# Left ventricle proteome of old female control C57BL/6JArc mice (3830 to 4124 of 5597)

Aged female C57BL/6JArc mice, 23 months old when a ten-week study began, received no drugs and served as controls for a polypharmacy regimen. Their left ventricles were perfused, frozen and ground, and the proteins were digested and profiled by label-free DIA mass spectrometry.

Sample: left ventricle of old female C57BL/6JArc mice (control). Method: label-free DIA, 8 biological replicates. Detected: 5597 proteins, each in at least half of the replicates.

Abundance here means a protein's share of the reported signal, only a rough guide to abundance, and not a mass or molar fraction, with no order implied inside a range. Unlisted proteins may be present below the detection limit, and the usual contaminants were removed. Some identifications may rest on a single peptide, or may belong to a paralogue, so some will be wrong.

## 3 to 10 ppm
  Aasdhppt
  Abca9
  Abhd6
  Acap2
  Acsl4
  Adgrf5
  Afap1l1
  Ahsa2
  Aida
  Aig1
  Anapc7
  Angptl2
  Ankrd17
  Arfgap1
  Arhgap5
  Arhgef15
  Arhgef2
  Arih2
  Armc6
  Armc8
  B4gat1
  Bax
  Bcl2l1
  Bcl7c
  Bin1
  Birc6
  Bloc1s1
  Borcs7
  C1qb
  C1qc
  Calcoco1
  Ccdc167
  Ccdc9b
  Cd99l2
  Chchd5
  Chid1
  Ciao2b
  Clec14a
  Clec3b
  Cnot10
  Coa5
  Cog2
  Cog7
  Commd5
  Commd6
  Cox18
  Cox4i2
  Cpb2
  Cpm
  Cpsf7
  Crnkl1
  Csdc2
  Csnk1e
  Csnk1g3
  Csnk2a2
  Cstf3
  Cuedc1
  Cyp2d11
  D2hgdh
  Dctpp1
  Ddo
  Ddx42
  Ddx50
  Dennd4b
  Dhrs13
  Dhx32
  Dnaaf5
  Dnajc15
  Dnajc5
  Dpysl4
  Dtd2
  Eefsec
  Eln
  Elp1
  Eml4
  Engase
  Ephb4
  Epn2
  Exoc1
  Exoc3
  Exoc5
  Exoc7
  Exosc2
  Fads3
  Fam177a1
  Fam20b
  Fbln2
  Frg1
  Fry
  Fundc1
  Galnt2
  Gca
  Gde1
  Gfpt2
  Gmds
  Gns
  Gopc
  Gpaa1
  Gpx7
  Gpx8
  Grcc10
  Grk2
  Grwd1
  Gspt2
  Gtpbp10
  H2-Aa
  H2ac21
  Hdac10
  Heatr3
  Hgfac
  Hikeshi
  Hsd17b7
  Hspa13
  Idi1
  Ifit1
  Ikbkb
  Inpp5f
  Ipo4
  Irak1
  Itfg1
  Jcad
  Kcmf1
  Kxd1
  Larp4b
  Larp7
  Lman2l
  Lmtk2
  Lpgat1
  Lpin1
  Luc7l3
  Lyve1
  Lyz2
  Map1b
  Map7
  Mapk10
  Mapk8ip3
  Mast2
  Mbl1
  Mblac2
  Mfsd10
  Mia2
  Mindy2
  Mios
  Mndal
  Mocs1
  Mpdu1
  Mtfmt
  Myh7b
  Myo6
  Naa30
  Ncoa5
  Nfic
  Nfix
  Nherf1
  Npr2
  Nr3c1
  Nufip2
  Nup133
  Nup35
  Nup88
  Oard1
  Ociad2
  Ogfr
  Osbpl11
  Otulin
  Parp12
  Parp3
  Parp4
  Parp9
  Pcm1
  Pde2a
  Pdss2
  Pex10
  Pgpep1
  Pigt
  Pigu
  Pltp
  Plvap
  Plxnd1
  Pnpla2
  Pofut1
  Polr2a
  Polr2b
  Polr2c
  Ppih
  Ppp1r37
  Prkcd
  Prpf4
  Prpsap2
  Prss29
  Psmd10
  Psph
  Ptp4a1
  Ptpn9
  Pus1
  Pxdn
  Q9D937 – Uncharacterized protein C11orf98 homolog
  Rab8a
  Rabac1
  Rae1
  Raf1
  Ranbp3
  Rangrf
  Rap2a
  Rbms2
  Rdh11
  Reep6
  Rnf20
  RO60
  Rpia
  Rpl37
  Rpusd3
  Rragd
  Rrp8
  Rwdd1
  S1pr1
  Sacs
  Samd4a
  Sbk1
  Scfd2
  Sec24a
  Sec62
  Seh1l
  Septin5
  Serac1
  Serf2
  Serpina3f
  Sf3b5
  Sipa1
  Slc25a16
  Slc25a32
  Slc35a2
  Slc35e1
  Slc4a4
  Smarca4
  Smchd1
  Smdt1
  Snap29
  Snrpb2
  Snw1
  Son
  Sparc
  Spon1
  Spp2
  Srp19
  Srxn1
  St3gal5
  Stim1
  Stk10
  Stk11
  Stk3
  Stk38l
  Strip2
  Sts
  Sympk
  Syngr3
  Tap1
  Tap2
  Tarbp2
  Tbc1d15
  Tbc1d22a
  Tbc1d24
  Tbl1xr1
  Tfb2m
  Tmem115
  Tmem141
  Tmem47
  Tmem9b
  Tmub1
  Top1mt
  Tor1aip2
  Trim32
  Trip12
  Trmt1
  Tsc2
  Ttk
  Tubg1
  U2surp
  Uba5
  Ubap2
  Ube4a
  Ubl3
  Ubxn4
  Uck1
  Ufsp1
  Urgcp
  Vkorc1l1
  Vps33a
  Wbp11
  Wdr48
  Yif1a
  Zdhhc5
  Zfand6
  Zfpl1
  Znf512